**capns2 (Calpain small subunit 1) in Xenopus tropicalis**

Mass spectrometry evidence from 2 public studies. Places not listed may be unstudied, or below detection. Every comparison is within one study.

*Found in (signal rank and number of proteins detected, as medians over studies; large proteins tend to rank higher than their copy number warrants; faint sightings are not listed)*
- toe tip  no. 690 of 2300 (1 study)
- embryo  no. 730 of 1900 (1 study)
- toe tip with claw  no. 780 of 2100 (1 study)
- back skin  no. 900 of 2100 (1 study)